== Mus musculus Amotl2 (Angiomotin-like protein 2) ==

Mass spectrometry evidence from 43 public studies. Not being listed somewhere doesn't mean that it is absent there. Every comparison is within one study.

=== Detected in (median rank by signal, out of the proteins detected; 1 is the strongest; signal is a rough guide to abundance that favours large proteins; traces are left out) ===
  J774A.1 cells (Mus musculus with Mycobacterium smegmatis)  #300 of 430 (1 study)
  spinal cord neural stem cells  #1200 of 5400 (1 study)
  Purkinje cells  #1200 of 2600 (1 study)
  neural stem cells  #1500 of 3100 (1 study)
  podocytes  #2500 of 7400 (1 study)
  hepatoma cells  #3100 of 8600 (1 study)
  glomerulus  #3200 of 7400 (2 studies, 3100 to 3200)
  glomeruli  #3700 of 9700 (1 study)
  embryonic stem cells  #3500 of 6100 (3 studies, 3400 to 4900)
  cortex  #2900 of 4200 (1 study)
  lung fibroblasts  #3800 of 7100 (1 study)
  embryonic fibroblasts  #3800 of 6700 (7 studies, 2100 to 4300)
  mIMCD3 cells  #3600 of 5400 (1 study)
  cortical neurons  #3400 of 4900 (1 study)
  fibroblasts  #4500 of 7900 (1 study)
  subcutaneous adipose tissue  #4800 of 8700 (1 study)
  visceral adipose tissue  #5100 of 8700 (1 study)
  hepatocytes  #4800 of 7100 (2 studies, 4600 to 5000)

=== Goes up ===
  2i + LIF medium vs serum + LIF medium [46C mouse embryonic stem cells]: 1.6x (n=2)
  Ctu1 knockout vs control, both with 50 nM rapamycin [mouse EPP2 pancreatic cancer cells with doxycycline-induced Cas9]: 1.9x (n=5)
  50 nM rapamycin (40 h) vs DMSO in Ctu1 knockout cells [mouse EPP2 pancreatic cancer cells with doxycycline-induced Cas9]: 1.8x (n=5)
  low arginine vs normal arginine medium, both with GCN2iB [mouse MBEC4 brain microvascular endothelial cells]: 1.5x (n=3)
  tirapazamine-resistant subline (kept in 5 µM tirapazamine) vs parental line [mouse MH22a hepatoma cells]: 1.7x (n=3)
  valinomycin with oleic acid vs valinomycin alone [mouse NIH-3T3 fibroblasts]: quantified only in Valinomycin + oleic acid (n=3)

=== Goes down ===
  CYLD-deficient vs wild-type, day 3 of reprogramming [mouse embryonic fibroblasts and early iPSC colonies during reprogramming with Yamanaka factors]: 9.4x (n=3)
  CYLD-deficient vs wild-type, day 4 of reprogramming [mouse embryonic fibroblasts and early iPSC colonies during reprogramming with Yamanaka factors]: 5x (n=3)
  day 3 vs day 0 of reprogramming, CYLD-deficient [mouse embryonic fibroblasts and early iPSC colonies during reprogramming with Yamanaka factors]: 2.9x (n=3)
  200 nM halofuginone (5 h) vs untreated, in eIF2α S/S cells [mouse embryonic fibroblasts with wild-type eIF2α (S/S)]: 1.4x (n=2)
  200 nM halofuginone (5 h) vs untreated, in eIF2α A/A cells [mouse embryonic fibroblasts with non-phosphorylatable eIF2α (S51A, A/A)]: 1.3x (n=2)
  catalytic-mutant LSD1 (A540E/K662A) rescue vs Lsd1 knockout [mouse CCE embryonic stem cells]: 1.3x (n=4)
  Foxn1 overexpression vs GFP control, both in normoxia [cultured mouse keratinocytes co-cultured with dermal fibroblasts]: 3.1x
  Foxn1 overexpression vs GFP control, both in hypoxia [cultured mouse keratinocytes co-cultured with dermal fibroblasts]: 2.1x
  Mettl9 knockout vs wild type [neural stem cells differentiated in culture from mouse E14 embryonic stem cells]: 1.9x (n=3)
  24 h 2D culture of primary hepatocytes vs whole liver [primary hepatocytes isolated from liver of adult male C57BL/6NTac mice and 2D-cultured vs liver of adult male C57BL/6NTac mice]: quantified only in Liver (n=8)
  Pkp2 conditional knockout vs control [right ventricle of mice]: 1.5x (n=5)

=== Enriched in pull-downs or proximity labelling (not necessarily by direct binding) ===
  ID4 pull-down vs IgG control [anti-ID4 pull-downs from mouse Comma-Dβ mammary epithelial cells vs anti-IgG pull-downs from mouse Comma-Dβ mammary epithelial cells]: 5.6x (n=6)
  FLAG-Eif4a2 PTC pull-down vs empty FLAG vector [anti-FLAG pull-downs from Eif4a2-knockout mouse embryonic stem cells]: quantified only in Eif4a2 PTC (n=3)
  PROX1 pull-down vs control IgG [anti-PROX1 and control IgG chromatin pull-downs from crosslinked nuclear extracts of liver of adult C57BL/6N mice]: quantified only in PROX1 (n=4)
  p100-AmotL2 BioID vs empty vector BioID, both with biotin [biotin-treated BioID pull-downs from mouse MS1 endothelial cells]: quantified only in p100-AmotL2 (n=3)
  p60-AmotL2 BioID vs empty vector BioID, both with biotin [biotin-treated BioID pull-downs from mouse MS1 endothelial cells]: quantified only in p60-AmotL2 (n=3)
  3XFLAG-YAP pull-down vs 3XFLAG-Ruby pull-down [anti-FLAG pull-downs from conditionally immortalized mouse podocytes (hsMPs) expressing 3XFLAG-tagged protein]: 28x (n=5)

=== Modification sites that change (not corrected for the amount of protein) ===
  S167 phosphorylation (Q8K371): Fgfr2 lacking exon 18 overexpression vs GFP [mouse NMuMG mammary epithelial cells stably expressing the indicated construct]: quantified only in GFP control (n=4)
  S184 phosphorylation (Q8K371): dexamethasone vs untreated, both insulin-stimulated [mouse 3T3-L1 adipocytes differentiated in culture]: 1.6x higher (n=4)
  S184 phosphorylation (Q8K371): TNF vs untreated, both insulin-stimulated [mouse 3T3-L1 adipocytes differentiated in culture]: 1.5x higher (n=4)
  S184 phosphorylation (Q8K371): dexamethasone vs untreated, both unstimulated [mouse 3T3-L1 adipocytes differentiated in culture]: 1.6x higher (n=4)
  S599 phosphorylation (Q8K371): dexamethasone vs untreated, both insulin-stimulated [mouse 3T3-L1 adipocytes differentiated in culture]: 1.5x higher (n=4)
  S599 phosphorylation (Q8K371): TNF vs untreated, both insulin-stimulated [mouse 3T3-L1 adipocytes differentiated in culture]: 1.7x higher (n=4)
  S599 phosphorylation (Q8K371): 72 h of epiblast-like cell induction vs untreated [mouse embryonic stem cells (E14TG2a) differentiated towards epiblast-like cells]: 2.9x higher (n=4)
  S599 phosphorylation (Q8K371): Fgfr2 lacking exon 18 fused to Bicc1 vs full-length Fgfr2 fused to Bicc1 [mouse NMuMG mammary epithelial cells stably expressing the indicated construct]: 1.6x lower (n=3)
  S664 phosphorylation (Q8K371): full-length Fgfr2 overexpression vs GFP [mouse NMuMG mammary epithelial cells stably expressing the indicated construct]: 1.5x higher (n=4)
  S664 phosphorylation (Q8K371): Fgfr2 lacking exon 18 vs full-length Fgfr2 [mouse NMuMG mammary epithelial cells stably expressing the indicated construct]: 1.7x lower (n=4)
  S664 phosphorylation (Q8K371): Fgfr2 lacking exon 18 fused to Bicc1 vs full-length Fgfr2 fused to Bicc1 [mouse NMuMG mammary epithelial cells stably expressing the indicated construct]: 1.8x lower (n=3)
  S716 phosphorylation (Q8K371): 450 mOsm/l medium vs 350 mOsm/l control, both at 37 °C [quiescent primary lung fibroblasts from mice, grown to confluence in culture]: 1.5x higher (n=2)
  S736 phosphorylation (Q8K371): insulin (100 nM, 10 min) vs no insulin, in control cells [mouse 3T3-L1 adipocytes differentiated in culture]: 3.3x higher (n=6)
  S736 phosphorylation (Q8K371): antimycin A vs untreated, both insulin-stimulated [mouse 3T3-L1 adipocytes differentiated in culture]: 2.6x higher (n=4)
  S752 phosphorylation (Q8K371): chronic insulin vs untreated, both insulin-stimulated [mouse 3T3-L1 adipocytes differentiated in culture]: 1.9x higher (n=4)
  S752 phosphorylation (Q8K371): dexamethasone vs untreated, both insulin-stimulated [mouse 3T3-L1 adipocytes differentiated in culture]: 2.1x higher (n=4)
  S752 phosphorylation (Q8K371): TNF vs untreated, both insulin-stimulated [mouse 3T3-L1 adipocytes differentiated in culture]: 1.7x higher (n=4)
  S752 phosphorylation (Q8K371): antimycin A vs untreated, both insulin-stimulated [mouse 3T3-L1 adipocytes differentiated in culture]: 1.6x higher (n=4)
  S752 phosphorylation (Q8K371): dexamethasone vs untreated, both unstimulated [mouse 3T3-L1 adipocytes differentiated in culture]: 2x higher (n=4)
  S752 phosphorylation (Q8K371): HBSS starvation (1 h) vs fed DMEM, in ULK1-re-expressing cells [ULK1/ULK2 double knockout mouse embryonic fibroblasts]: 1.7x lower (n=5)
  T593 phosphorylation (Q8K371): chronic insulin vs untreated, both insulin-stimulated [mouse 3T3-L1 adipocytes differentiated in culture]: 4.8x higher (n=4)
  T594 phosphorylation (Q8K371): dexamethasone vs untreated, both insulin-stimulated [mouse 3T3-L1 adipocytes differentiated in culture]: 1.9x higher (n=4)